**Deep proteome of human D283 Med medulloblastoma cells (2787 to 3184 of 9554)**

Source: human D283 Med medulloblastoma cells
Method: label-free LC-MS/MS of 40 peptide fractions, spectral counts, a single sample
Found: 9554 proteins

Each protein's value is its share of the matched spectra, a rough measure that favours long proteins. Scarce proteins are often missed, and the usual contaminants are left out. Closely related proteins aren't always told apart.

| rank | gene name | name | share (ppm) |
| --- | --- | --- | --- |
| 2787 | RETSAT | All-trans-retinol 13,14-reductase | 97 |
| 2788 | FMNL3 | Formin-like protein 3 | 97 |
| 2789 | SMG8 | Nonsense-mediated mRNA decay factor SMG8 | 97 |
| 2790 | PAXIP1 | PAX-interacting protein 1 | 97 |
| 2791 | GLE1 | mRNA export factor GLE1 | 97 |
| 2792 | NOP10 | H/ACA ribonucleoprotein complex subunit 3 | 97 |
| 2793 | PRKG2 | cGMP-dependent protein kinase 2 | 97 |
| 2794 | DGCR8 | Microprocessor complex subunit DGCR8 | 97 |
| 2795 | MKLN1 | Muskelin | 97 |
| 2796 | GPRIN1 | G protein-regulated inducer of neurite outgrowth 1 | 97 |
| 2797 | GCC2 | GRIP and coiled-coil domain-containing protein 2 | 97 |
| 2798 | RAB6A | Ras-related protein Rab-6A | 97 |
| 2799 | COX4I1 | Cytochrome c oxidase subunit 4 isoform 1, mitochondrial | 97 |
| 2800 | YIPF3 | Protein YIPF3 | 97 |
| 2801 | KIF18B | Kinesin-like protein KIF18B | 97 |
| 2802 | SP1 | Transcription factor Sp1 | 97 |
| 2803 | TMEM209 | Transmembrane protein 209 | 97 |
| 2804 | PTRH2 | Peptidyl-tRNA hydrolase 2, mitochondrial | 97 |
| 2805 | VEZF1 | Vascular endothelial zinc finger 1 | 97 |
| 2806 | LSM4 | U6 snRNA-associated Sm-like protein LSm4 | 97 |
| 2807 | MIF | Macrophage migration inhibitory factor | 97 |
| 2808 | TRIM26 | Tripartite motif-containing protein 26 | 97 |
| 2809 | PARS2 | Probable proline--tRNA ligase, mitochondrial | 97 |
| 2810 | TRMT1 | tRNA (guanine(26)-N(2))-dimethyltransferase | 97 |
| 2811 | CRKL | Crk-like protein | 97 |
| 2812 | TUBB8 | Tubulin beta-8 chain | 97 |
| 2813 | USP35 | Ubiquitin carboxyl-terminal hydrolase 35 | 97 |
| 2814 | CADM1 | Cell adhesion molecule 1 | 97 |
| 2815 | CDV3 | Protein CDV3 homolog | 97 |
| 2816 | TEX264 | Testis-expressed protein 264 | 97 |
| 2817 | TNKS | Poly [ADP-ribose] polymerase tankyrase-1 | 97 |
| 2818 | USP14 | Ubiquitin carboxyl-terminal hydrolase 14 | 97 |
| 2819 | ZNG1C/ZNG1E | Zinc-regulated GTPase metalloprotein activator 1C | 97 |
| 2820 | PNKP | Bifunctional polynucleotide phosphatase/kinase | 97 |
| 2821 | SLK | STE20-like serine/threonine-protein kinase | 97 |
| 2822 | TFB2M | Dimethyladenosine transferase 2, mitochondrial | 97 |
| 2823 | CNOT10 | CCR4-NOT transcription complex subunit 10 | 97 |
| 2824 | ALG2 | Alpha-1,3/1,6-mannosyltransferase ALG2 | 97 |
| 2825 | PSMB1 | Proteasome subunit beta type-1 | 97 |
| 2826 | VAPB | Vesicle-associated membrane protein-associated protein B/C | 97 |
| 2827 | CASP8AP2 | CASP8-associated protein 2 | 97 |
| 2828 | CASKIN2 | Caskin-2 | 97 |
| 2829 | INTS10 | Integrator complex subunit 10 | 97 |
| 2830 | CNOT9 | CCR4-NOT transcription complex subunit 9 | 97 |
| 2831 | RPP30 | Ribonuclease P protein subunit p30 | 97 |
| 2832 | SNX4 | Sorting nexin-4 | 97 |
| 2833 | LPGAT1 | Acyl-CoA:lysophosphatidylglycerol acyltransferase 1 | 97 |
| 2834 | CERS4 | Ceramide synthase 4 | 97 |
| 2835 | ZC3H15 | Zinc finger CCCH domain-containing protein 15 | 97 |
| 2836 | STX12 | Syntaxin-12 | 97 |
| 2837 | RIC1 | Guanine nucleotide exchange factor subunit RIC1 | 97 |
| 2838 | EIF2B2 | Translation initiation factor eIF2B subunit beta | 96 |
| 2839 | GRN | Progranulin | 96 |
| 2840 | COPS6 | COP9 signalosome complex subunit 6 | 96 |
| 2841 | TMED9 | Transmembrane emp24 domain-containing protein 9 | 96 |
| 2842 | SLIRP | SRA stem-loop-interacting RNA-binding protein, mitochondrial | 96 |
| 2843 | BABAM1 | BRISC and BRCA1-A complex member 1 | 96 |
| 2844 | TMX2 | Thioredoxin-related transmembrane protein 2 | 96 |
| 2845 | PCIF1 | mRNA (2'-O-methyladenosine-N(6)-)-methyltransferase | 96 |
| 2846 | MKRN2 | E3 ubiquitin-protein ligase makorin-2 | 96 |
| 2847 | MARK1 | Serine/threonine-protein kinase MARK1 | 96 |
| 2848 | TECPR1 | Tectonin beta-propeller repeat-containing protein 1 | 96 |
| 2849 | TOP3A | DNA topoisomerase 3-alpha | 96 |
| 2850 | ATP7A | Copper-transporting ATPase 1 | 96 |
| 2851 | FAM120C | Constitutive coactivator of PPAR-gamma-like protein 2 | 96 |
| 2852 | SRM | Spermidine synthase | 96 |
| 2853 | AIP | AH receptor-interacting protein | 96 |
| 2854 | USP40 | Ubiquitin carboxyl-terminal hydrolase 40 | 96 |
| 2855 | STAT5B | Signal transducer and activator of transcription 5B | 96 |
| 2856 | TBC1D4 | TBC1 domain family member 4 | 96 |
| 2857 | TTI1 | TELO2-interacting protein 1 homolog | 96 |
| 2858 | ITSN1 | Intersectin-1 | 96 |
| 2859 | OCIAD2 | OCIA domain-containing protein 2 | 96 |
| 2860 | CLINT1 | Clathrin interactor 1 | 96 |
| 2861 | PSME3 | Proteasome activator complex subunit 3 | 96 |
| 2862 | TXNDC12 | Thioredoxin domain-containing protein 12 | 96 |
| 2863 | DIAPH3 | Protein diaphanous homolog 3 | 96 |
| 2864 | IPO8 | Importin-8 | 96 |
| 2865 | DZIP3 | E3 ubiquitin-protein ligase DZIP3 | 96 |
| 2866 | CTSA | Lysosomal protective protein | 96 |
| 2867 | EDC3 | Enhancer of mRNA-decapping protein 3 | 96 |
| 2868 | MED4 | Mediator of RNA polymerase II transcription subunit 4 | 96 |
| 2869 | KATNIP | Katanin-interacting protein | 96 |
| 2870 | KALRN | Kalirin | 96 |
| 2871 | DERA | Deoxyribose-phosphate aldolase | 96 |
| 2872 | NT5C2 | Cytosolic purine 5'-nucleotidase | 96 |
| 2873 | HSD17B2 | 17-beta-hydroxysteroid dehydrogenase type 2 | 96 |
| 2874 | FLNC | Filamin-C | 96 |
| 2875 | NOTCH1 | Neurogenic locus notch homolog protein 1 | 96 |
| 2876 | SARS1 | Serine--tRNA ligase, cytoplasmic | 96 |
| 2877 | MTMR12 | Myotubularin-related protein 12 | 96 |
| 2878 | MAU2 | MAU2 chromatid cohesion factor homolog | 96 |
| 2879 | NFIC | Nuclear factor 1 C-type | 96 |
| 2880 | BCKDHB | 2-oxoisovalerate dehydrogenase subunit beta, mitochondrial | 96 |
| 2881 | DLST | Dihydrolipoyllysine-residue succinyltransferase component of 2-oxoglutarate dehydrogenase complex, mitochondrial | 96 |
| 2882 | PTPRK | Receptor-type tyrosine-protein phosphatase kappa | 96 |
| 2883 | SEC13 | Protein SEC13 homolog | 96 |
| 2884 | SETD3 | Actin-histidine N-methyltransferase | 96 |
| 2885 | UBE2I | SUMO-conjugating enzyme UBC9 | 96 |
| 2886 | JPT2 | Jupiter microtubule associated homolog 2 | 96 |
| 2887 | PSMD8 | 26S proteasome non-ATPase regulatory subunit 8 | 96 |
| 2888 | TM9SF1 | Transmembrane 9 superfamily member 1 | 96 |
| 2889 | TAF4 | Transcription initiation factor TFIID subunit 4 | 96 |
| 2890 | MBNL1 | Muscleblind-like protein 1 | 96 |
| 2891 | TEX2 | Testis-expressed protein 2 | 96 |
| 2892 | UBN2 | Ubinuclein-2 | 96 |
| 2893 | DHTKD1 | 2-oxoadipate dehydrogenase complex component E1 | 96 |
| 2894 | NELFCD | Negative elongation factor C/D | 96 |
| 2895 | GOLIM4 | Golgi integral membrane protein 4 | 94 |
| 2896 | HSD17B12 | Very-long-chain 3-oxoacyl-CoA reductase | 94 |
| 2897 | SARNP | SAP domain-containing ribonucleoprotein | 94 |
| 2898 | DCX | Neuronal migration protein doublecortin | 94 |
| 2899 | PTGES3 | Prostaglandin E synthase 3 | 94 |
| 2900 | AMOTL1 | Angiomotin-like protein 1 | 94 |
| 2901 | DNAJC9 | DnaJ homolog subfamily C member 9 | 94 |
| 2902 | ABHD14B | Putative protein-lysine deacylase ABHD14B | 94 |
| 2903 | PTDSS1 | Phosphatidylserine synthase 1 | 94 |
| 2904 | NDRG1 | Protein NDRG1 | 94 |
| 2905 | SYNJ2BP | Synaptojanin-2-binding protein | 94 |
| 2906 | ZRANB2 | Zinc finger Ran-binding domain-containing protein 2 | 94 |
| 2907 | CHPF | Chondroitin sulfate synthase 2 | 94 |
| 2908 | PAN2 | PAN2-PAN3 deadenylation complex catalytic subunit PAN2 | 94 |
| 2909 | MAPK8IP3 | C-Jun-amino-terminal kinase-interacting protein 3 | 94 |
| 2910 | HIP1 | Huntingtin-interacting protein 1 | 94 |
| 2911 | USP4 | Ubiquitin carboxyl-terminal hydrolase 4 | 94 |
| 2912 | NCOA2 | Nuclear receptor coactivator 2 | 94 |
| 2913 | DAD1 | Dolichyl-diphosphooligosaccharide--protein glycosyltransferase subunit DAD1 | 94 |
| 2914 | PNP | Purine nucleoside phosphorylase | 94 |
| 2915 | FBXO38 | F-box only protein 38 | 94 |
| 2916 | CEP152 | Centrosomal protein of 152 kDa | 94 |
| 2917 | PI4KB | Phosphatidylinositol 4-kinase beta | 94 |
| 2918 | L3MBTL2 | Lethal(3)malignant brain tumor-like protein 2 | 94 |
| 2919 | ZNF667 | Zinc finger protein 667 | 94 |
| 2920 | MPP2 | MAGUK p55 subfamily member 2 | 94 |
| 2921 | ROR1 | Inactive tyrosine-protein kinase transmembrane receptor ROR1 | 94 |
| 2922 | PML | Protein PML | 94 |
| 2923 | TBC1D9B | TBC1 domain family member 9B | 94 |
| 2924 | LIG4 | DNA ligase 4 | 94 |
| 2925 | ZYG11B | Protein zyg-11 homolog B | 94 |
| 2926 | EGLN1 | Egl nine homolog 1 | 94 |
| 2927 | EXT2 | Exostosin-2 | 94 |
| 2928 | ITGA9 | Integrin alpha-9 | 94 |
| 2929 | CENPE | Centromere-associated protein E | 94 |
| 2930 | TXLNG | Gamma-taxilin | 94 |
| 2931 | YTHDC1 | YTH domain-containing protein 1 | 94 |
| 2932 | ZDHHC13 | Palmitoyltransferase ZDHHC13 | 94 |
| 2933 | EARS2 | Nondiscriminating glutamyl-tRNA synthetase EARS2, mitochondrial | 94 |
| 2934 | NBEAL2 | Neurobeachin-like protein 2 | 94 |
| 2935 | ARHGAP11A | Rho GTPase-activating protein 11A | 94 |
| 2936 | LRSAM1 | E3 ubiquitin-protein ligase LRSAM1 | 94 |
| 2937 | BCAP31 | B-cell receptor-associated protein 31 | 94 |
| 2938 | LRIF1 | Ligand-dependent nuclear receptor-interacting factor 1 | 94 |
| 2939 | NIPSNAP2 | Protein NipSnap homolog 2 | 94 |
| 2940 | SOS1 | Son of sevenless homolog 1 | 94 |
| 2941 | ISL2 | Insulin gene enhancer protein ISL-2 | 94 |
| 2942 | NFATC1 | Nuclear factor of activated T-cells, cytoplasmic 1 | 94 |
| 2943 | CDC27 | Cell division cycle protein 27 homolog | 94 |
| 2944 | SLC25A25 | Mitochondrial adenyl nucleotide antiporter SLC25A25 | 94 |
| 2945 | TFB1M | Dimethyladenosine transferase 1, mitochondrial | 94 |
| 2946 | PDXDC1 | Pyridoxal-dependent decarboxylase domain-containing protein 1 | 94 |
| 2947 | MGAT2 | Alpha-1,6-mannosyl-glycoprotein 2-beta-N-acetylglucosaminyltransferase | 94 |
| 2948 | ZNF16 | Zinc finger protein 16 | 94 |
| 2949 | RFX3 | Transcription factor RFX3 | 94 |
| 2950 | SHMT1 | Serine hydroxymethyltransferase, cytosolic | 94 |
| 2951 | REXO4 | RNA exonuclease 4 | 94 |
| 2952 | SEPTIN7 | Septin-7 | 94 |
| 2953 | TWF1 | Twinfilin-1 | 94 |
| 2954 | REL | Proto-oncogene c-Rel | 94 |
| 2955 | GATD3 | Glutamine amidotransferase-like class 1 domain-containing protein 3, mitochondrial | 94 |
| 2956 | AIMP2 | Aminoacyl tRNA synthase complex-interacting multifunctional protein 2 | 94 |
| 2957 | GSTK1 | Glutathione S-transferase kappa 1 | 94 |
| 2958 | TWNK | Twinkle mtDNA helicase | 94 |
| 2959 | CBR4 | 3-oxoacyl-[acyl-carrier-protein] reductase | 94 |
| 2960 | MED26 | Mediator of RNA polymerase II transcription subunit 26 | 94 |
| 2961 | TUT7 | Terminal uridylyltransferase 7 | 94 |
| 2962 | AGFG1 | Arf-GAP domain and FG repeat-containing protein 1 | 94 |
| 2963 | VPS4B | Vacuolar protein sorting-associated protein 4B | 94 |
| 2964 | ARHGEF10 | Rho guanine nucleotide exchange factor 10 | 94 |
| 2965 | ITPR3 | Inositol 1,4,5-trisphosphate-gated calcium channel ITPR3 | 94 |
| 2966 | CAMLG | Guided entry of tail-anchored proteins factor CAMLG | 94 |
| 2967 | NCAPH | Condensin complex subunit 2 | 92 |
| 2968 | PRKAG1 | 5'-AMP-activated protein kinase subunit gamma-1 | 92 |
| 2969 | SLX4 | Structure-specific endonuclease subunit SLX4 | 92 |
| 2970 | ACSL6 | Long-chain-fatty-acid--CoA ligase 6 | 92 |
| 2971 | PEAK1 | Inactive tyrosine-protein kinase PEAK1 | 92 |
| 2972 | TET1 | Methylcytosine dioxygenase TET1 | 92 |
| 2973 | VAC14 | Protein VAC14 homolog | 92 |
| 2974 | OSBP | Oxysterol-binding protein 1 | 92 |
| 2975 | PPM1D | Protein phosphatase 1D | 92 |
| 2976 | IPO13 | Importin-13 | 92 |
| 2977 | USP3 | Ubiquitin carboxyl-terminal hydrolase 3 | 92 |
| 2978 | HACL1 | 2-hydroxyacyl-CoA lyase 1 | 92 |
| 2979 | ATXN10 | Ataxin-10 | 92 |
| 2980 | OCIAD1 | OCIA domain-containing protein 1 | 92 |
| 2981 | ABHD6 | Monoacylglycerol lipase ABHD6 | 92 |
| 2982 | PGAP1 | GPI inositol-deacylase | 92 |
| 2983 | ZNF646 | Zinc finger protein 646 | 92 |
| 2984 | ATP9A | Probable phospholipid-transporting ATPase IIA | 92 |
| 2985 | INO80 | Chromatin-remodeling ATPase INO80 | 92 |
| 2986 | EOGT | EGF domain-specific O-linked N-acetylglucosamine transferase | 92 |
| 2987 | SEC24A | Protein transport protein Sec24A | 92 |
| 2988 | GIT1 | ARF GTPase-activating protein GIT1 | 92 |
| 2989 | MTA3 | Metastasis-associated protein MTA3 | 92 |
| 2990 | MRPS5 | Small ribosomal subunit protein uS5m | 92 |
| 2991 | TRNT1 | CCA tRNA nucleotidyltransferase 1, mitochondrial | 92 |
| 2992 | QTRT2 | Queuine tRNA-ribosyltransferase accessory subunit 2 | 92 |
| 2993 | GPC2 | Glypican-2 | 92 |
| 2994 | DNAJC19 | Mitochondrial import inner membrane translocase subunit TIM14 | 92 |
| 2995 | LANCL1 | Glutathione S-transferase LANCL1 | 92 |
| 2996 | SAFB | Scaffold attachment factor B1 | 92 |
| 2997 | PPP2R1B | Serine/threonine-protein phosphatase 2A 65 kDa regulatory subunit A beta isoform | 92 |
| 2998 | VPS41 | Vacuolar protein sorting-associated protein 41 homolog | 92 |
| 2999 | CDHR1 | Cadherin-related family member 1 | 92 |
| 3000 | ABCF3 | ATP-binding cassette sub-family F member 3 | 92 |
| 3001 | AKAP17A | A-kinase anchor protein 17A | 92 |
| 3002 | P4HA2 | Prolyl 4-hydroxylase subunit alpha-2 | 92 |
| 3003 | NKTR | NK-tumor recognition protein | 92 |
| 3004 | TSC1 | Hamartin | 92 |
| 3005 | TRPS1 | Zinc finger transcription factor Trps1 | 92 |
| 3006 | GPSM1 | G-protein-signaling modulator 1 | 92 |
| 3007 | STRN4 | Striatin-4 | 92 |
| 3008 | INTS2 | Integrator complex subunit 2 | 92 |
| 3009 | PWP1 | Periodic tryptophan protein 1 homolog | 92 |
| 3010 | ERGIC2 | Endoplasmic reticulum-Golgi intermediate compartment protein 2 | 92 |
| 3011 | GPCPD1 | Glycerophosphocholine phosphodiesterase GPCPD1 | 92 |
| 3012 | COPS3 | COP9 signalosome complex subunit 3 | 92 |
| 3013 | GNPDA1 | Glucosamine-6-phosphate deaminase 1 | 92 |
| 3014 | FKBP9 | Peptidyl-prolyl cis-trans isomerase FKBP9 | 92 |
| 3015 | RAB10 | Ras-related protein Rab-10 | 92 |
| 3016 | ACVR1 | Activin receptor type-1 | 92 |
| 3017 | ATE1 | Arginyl-tRNA--protein transferase 1 | 92 |
| 3018 | PRC1 | Protein regulator of cytokinesis 1 | 92 |
| 3019 | CDC20 | Cell division cycle protein 20 homolog | 92 |
| 3020 | MEX3A | RNA-binding protein MEX3A | 92 |
| 3021 | TIMM50 | Mitochondrial import inner membrane translocase subunit TIM50 | 92 |
| 3022 | ARNT | Aryl hydrocarbon receptor nuclear translocator | 92 |
| 3023 | KLC4 | Kinesin light chain 4 | 92 |
| 3024 | BZW2 | eIF5-mimic protein 1 | 92 |
| 3025 | LGMN | Legumain | 92 |
| 3026 | TIMM13 | Mitochondrial import inner membrane translocase subunit Tim13 | 92 |
| 3027 | RECQL5 | ATP-dependent DNA helicase Q5 | 92 |
| 3028 | LRRC8D | Volume-regulated anion channel subunit LRRC8D | 92 |
| 3029 | XPR1 | Solute carrier family 53 member 1 | 92 |
| 3030 | MCCC1 | Methylcrotonoyl-CoA carboxylase subunit alpha, mitochondrial | 92 |
| 3031 | USP8 | Ubiquitin carboxyl-terminal hydrolase 8 | 92 |
| 3032 | ARHGAP28 | Rho GTPase-activating protein 28 | 90 |
| 3033 | DROSHA | Ribonuclease 3 | 90 |
| 3034 | ZNF668 | Zinc finger protein 668 | 90 |
| 3035 | MBD3 | Methyl-CpG-binding domain protein 3 | 90 |
| 3036 | CDH11 | Cadherin-11 | 90 |
| 3037 | CAB39 | Calcium-binding protein 39 | 90 |
| 3038 | SKP2 | S-phase kinase-associated protein 2 | 90 |
| 3039 | MELTF | Melanotransferrin | 90 |
| 3040 | ITSN2 | Intersectin-2 | 90 |
| 3041 | UBE3C | Ubiquitin-protein ligase E3C | 90 |
| 3042 | ERMP1 | Endoplasmic reticulum metallopeptidase 1 | 90 |
| 3043 | CEP128 | Centrosomal protein of 128 kDa | 90 |
| 3044 | IDH3A | Isocitrate dehydrogenase [NAD] subunit alpha, mitochondrial | 90 |
| 3045 | WDCP | WD repeat and coiled-coil-containing protein | 90 |
| 3046 | RPL35A | Large ribosomal subunit protein eL33 | 90 |
| 3047 | ERLEC1 | Endoplasmic reticulum lectin 1 | 90 |
| 3048 | MT-CO2 | Cytochrome c oxidase subunit 2 | 90 |
| 3049 | CIRBP | Cold-inducible RNA-binding protein | 90 |
| 3050 | PAK1 | Serine/threonine-protein kinase PAK 1 | 90 |
| 3051 | FAM171A2 | Protein FAM171A2 | 90 |
| 3052 | PRCP | Lysosomal Pro-X carboxypeptidase | 90 |
| 3053 | PSME1 | Proteasome activator complex subunit 1 | 90 |
| 3054 | USP30 | Ubiquitin carboxyl-terminal hydrolase 30 | 90 |
| 3055 | KIRREL1 | Kin of IRRE-like protein 1 | 90 |
| 3056 | CYRIB | CYFIP-related Rac1 interactor B | 90 |
| 3057 | ANO10 | Anoctamin-10 | 90 |
| 3058 | WDR18 | WD repeat-containing protein 18 | 90 |
| 3059 | SLC38A5 | Sodium-coupled neutral amino acid transporter 5 | 90 |
| 3060 | NUP35 | Nucleoporin NUP35 | 90 |
| 3061 | PSMB2 | Proteasome subunit beta type-2 | 90 |
| 3062 | SEPHS1 | Selenide, water dikinase 1 | 90 |
| 3063 | TMEM63B | Mechanosensitive cation channel TMEM63B | 90 |
| 3064 | VTA1 | Vacuolar protein sorting-associated protein VTA1 homolog | 90 |
| 3065 | POMT1 | Protein O-mannosyl-transferase 1 | 90 |
| 3066 | UTP11 | Probable U3 small nucleolar RNA-associated protein 11 | 90 |
| 3067 | ARMCX3 | Armadillo repeat-containing X-linked protein 3 | 90 |
| 3068 | MRPL16 | Large ribosomal subunit protein uL16m | 90 |
| 3069 | TMEM70 | Transmembrane protein 70, mitochondrial | 90 |
| 3070 | GCDH | Glutaryl-CoA dehydrogenase, mitochondrial | 90 |
| 3071 | DYNC1LI2 | Cytoplasmic dynein 1 light intermediate chain 2 | 90 |
| 3072 | THUMPD3 | tRNA (guanine(6)-N(2))-methyltransferase THUMP3 | 90 |
| 3073 | RAD54B | DNA repair and recombination protein RAD54B | 90 |
| 3074 | TMEM165 | Putative divalent cation/proton antiporter TMEM165 | 90 |
| 3075 | EIF3K | Eukaryotic translation initiation factor 3 subunit K | 90 |
| 3076 | GSK3B | Glycogen synthase kinase-3 beta | 90 |
| 3077 | CDK8 | Cyclin-dependent kinase 8 | 90 |
| 3078 | HPS3 | BLOC-2 complex member HPS3 | 90 |
| 3079 | ATG2A | Autophagy-related protein 2 homolog A | 90 |
| 3080 | GGH | Gamma-glutamyl hydrolase | 90 |
| 3081 | MAD1L1 | Mitotic spindle assembly checkpoint protein MAD1 | 90 |
| 3082 | CDKN2AIP | CDKN2A-interacting protein | 90 |
| 3083 | RUFY1 | RUN and FYVE domain-containing protein 1 | 90 |
| 3084 | CNTNAP5 | Contactin-associated protein-like 5 | 90 |
| 3085 | OXSM | 3-oxoacyl-[acyl-carrier-protein] synthase, mitochondrial | 90 |
| 3086 | BUD31 | Protein BUD31 homolog | 90 |
| 3087 | NDUFA7 | NADH dehydrogenase [ubiquinone] 1 alpha subcomplex subunit 7 | 90 |
| 3088 | SNRPGP15/SNRPG | Putative small nuclear ribonucleoprotein G-like protein 15 | 90 |
| 3089 | B3GAT3 | Galactosylgalactosylxylosylprotein 3-beta-glucuronosyltransferase 3 | 90 |
| 3090 | SDCBP | Syntenin-1 | 90 |
| 3091 | COX5B | Cytochrome c oxidase subunit 5B, mitochondrial | 89 |
| 3092 | CDC42 | Cell division control protein 42 homolog | 89 |
| 3093 | OTUB1 | Ubiquitin thioesterase OTUB1 | 89 |
| 3094 | NHSL3 | NHS-like protein 3 | 89 |
| 3095 | IMP3 | U3 small nucleolar ribonucleoprotein protein IMP3 | 89 |
| 3096 | DNAJB11 | DnaJ homolog subfamily B member 11 | 89 |
| 3097 | MTMR2 | Phosphatidylinositol-3,5-bisphosphate 3-phosphatase MTMR2 | 89 |
| 3098 | PPP1R12A | Protein phosphatase 1 regulatory subunit 12A | 89 |
| 3099 | THAP12 | 52 kDa repressor of the inhibitor of the protein kinase | 89 |
| 3100 | EHBP1 | EH domain-binding protein 1 | 89 |
| 3101 | DPY19L1 | Protein C-mannosyl-transferase DPY19L1 | 89 |
| 3102 | TTK | Dual specificity protein kinase TTK | 89 |
| 3103 | KLHL12 | Kelch-like protein 12 | 89 |
| 3104 | HTRA2 | Serine protease HTRA2, mitochondrial | 89 |
| 3105 | HSPA14 | Heat shock 70 kDa protein 14 | 89 |
| 3106 | PITPNM1 | Membrane-associated phosphatidylinositol transfer protein 1 | 89 |
| 3107 | PLPBP | Pyridoxal phosphate homeostasis protein | 89 |
| 3108 | SAMD4B | Protein Smaug homolog 2 | 89 |
| 3109 | TAF5 | Transcription initiation factor TFIID subunit 5 | 89 |
| 3110 | ACP2 | Lysosomal acid phosphatase | 89 |
| 3111 | JAK1 | Tyrosine-protein kinase JAK1 | 89 |
| 3112 | SSBP3 | Single-stranded DNA-binding protein 3 | 89 |
| 3113 | BTF3 | Transcription factor BTF3 | 89 |
| 3114 | PTPDC1 | Protein tyrosine phosphatase domain-containing protein 1 | 89 |
| 3115 | PUS7 | Pseudouridylate synthase 7 homolog | 89 |
| 3116 | CTDP1 | RNA polymerase II subunit A C-terminal domain phosphatase | 89 |
| 3117 | SLC25A4 | ADP/ATP translocase 1 | 89 |
| 3118 | NDUFS5 | NADH dehydrogenase [ubiquinone] iron-sulfur protein 5 | 89 |
| 3119 | SRP19 | Signal recognition particle 19 kDa protein | 89 |
| 3120 | MGST1 | Microsomal glutathione S-transferase 1 | 89 |
| 3121 | MCAM | Cell surface glycoprotein MUC18 | 89 |
| 3122 | COPS2 | COP9 signalosome complex subunit 2 | 89 |
| 3123 | FAM3C | Protein FAM3C | 89 |
| 3124 | PSMB4 | Proteasome subunit beta type-4 | 89 |
| 3125 | ABHD10 | Palmitoyl-protein thioesterase ABHD10, mitochondrial | 89 |
| 3126 | TIGAR | Fructose-2,6-bisphosphatase TIGAR | 89 |
| 3127 | PAF1 | RNA polymerase II-associated factor 1 homolog | 89 |
| 3128 | PRPF38B | Pre-mRNA-splicing factor 38B | 89 |
| 3129 | HMGCS1 | Hydroxymethylglutaryl-CoA synthase, cytoplasmic | 89 |
| 3130 | TRAPPC9 | Trafficking protein particle complex subunit 9 | 89 |
| 3131 | TLE2 | Transducin-like enhancer protein 2 | 89 |
| 3132 | NAPRT | Nicotinate phosphoribosyltransferase | 89 |
| 3133 | PAN3 | PAN2-PAN3 deadenylation complex subunit PAN3 | 89 |
| 3134 | EXT1 | Exostosin-1 | 89 |
| 3135 | SLC27A1 | Long-chain fatty acid transport protein 1 | 89 |
| 3136 | TMLHE | Trimethyllysine dioxygenase, mitochondrial | 89 |
| 3137 | ANLN | Anillin | 89 |
| 3138 | EXO1 | Exonuclease 1 | 89 |
| 3139 | GRIP1 | Glutamate receptor-interacting protein 1 | 89 |
| 3140 | HECTD3 | E3 ubiquitin-protein ligase HECTD3 | 89 |
| 3141 | STK11IP | Serine/threonine-protein kinase 11-interacting protein | 89 |
| 3142 | PRDM10 | PR domain zinc finger protein 10 | 89 |
| 3143 | N4BP2 | NEDD4-binding protein 2 | 89 |
| 3144 | MRPS2 | Small ribosomal subunit protein uS2m | 89 |
| 3145 | SAV1 | Protein salvador homolog 1 | 89 |
| 3146 | MYT1 | Myelin transcription factor 1 | 89 |
| 3147 | PHF8 | Histone lysine demethylase PHF8 | 89 |
| 3148 | PIP5K1A | Phosphatidylinositol 4-phosphate 5-kinase type-1 alpha | 89 |
| 3149 | NOL9 | Polynucleotide 5'-hydroxyl-kinase NOL9 | 89 |
| 3150 | ZRSR2P1/ZRSR2 | U2 small nuclear ribonucleoprotein auxiliary factor 35 kDa subunit-related protein 1 | 89 |
| 3151 | INTS8 | Integrator complex subunit 8 | 89 |
| 3152 | RBM5 | RNA-binding protein 5 | 87 |
| 3153 | OTULINL | Inactive ubiquitin thioesterase OTULINL | 87 |
| 3154 | NUDT4B | Diphosphoinositol polyphosphate phosphohydrolase NUDT4B | 87 |
| 3155 | MANF | Mesencephalic astrocyte-derived neurotrophic factor | 87 |
| 3156 | TAF6L | TAF6-like RNA polymerase II p300/CBP-associated factor-associated factor 65 kDa subunit 6L | 87 |
| 3157 | L3MBTL3 | Lethal(3)malignant brain tumor-like protein 3 | 87 |
| 3158 | RAB18 | Ras-related protein Rab-18 | 87 |
| 3159 | USP22 | Ubiquitin carboxyl-terminal hydrolase 22 | 87 |
| 3160 | COG8 | Conserved oligomeric Golgi complex subunit 8 | 87 |
| 3161 | MGAT5 | Alpha-1,6-mannosylglycoprotein 6-beta-N-acetylglucosaminyltransferase A | 87 |
| 3162 | ZNF217 | Zinc finger protein 217 | 87 |
| 3163 | EXOC3 | Exocyst complex component 3 | 87 |
| 3164 | EMILIN3 | EMILIN-3 | 87 |
| 3165 | DCLK2 | Serine/threonine-protein kinase DCLK2 | 87 |
| 3166 | HAUS5 | HAUS augmin-like complex subunit 5 | 87 |
| 3167 | ATP5PF | ATP synthase peripheral stalk subunit F6, mitochondrial | 87 |
| 3168 | COG4 | Conserved oligomeric Golgi complex subunit 4 | 87 |
| 3169 | MRPL20 | Large ribosomal subunit protein bL20m | 87 |
| 3170 | GCFC2 | Intron Large complex component GCFC2 | 87 |
| 3171 | PFDN5 | Prefoldin subunit 5 | 87 |
| 3172 | SLC5A6 | Sodium-dependent multivitamin transporter | 87 |
| 3173 | SLC25A46 | Mitochondrial outer membrane protein SLC25A46 | 87 |
| 3174 | LIN54 | Protein lin-54 homolog | 87 |
| 3175 | KANK1 | KN motif and ankyrin repeat domain-containing protein 1 | 87 |
| 3176 | TBC1D9 | TBC1 domain family member 9 | 87 |
| 3177 | PPP6C | Serine/threonine-protein phosphatase 6 catalytic subunit | 87 |
| 3178 | SEC22B | Vesicle-trafficking protein SEC22b | 87 |
| 3179 | ATP2B1 | Plasma membrane calcium-transporting ATPase 1 | 87 |
| 3180 | STRN3 | Striatin-3 | 87 |
| 3181 | ZNF8 | Zinc finger protein 8 | 87 |
| 3182 | LIMS1 | LIM and senescent cell antigen-like-containing domain protein 1 | 87 |
| 3183 | RHPN2 | Rhophilin-2 | 87 |
| 3184 | CHSY1 | Chondroitin sulfate synthase 1 | 87 |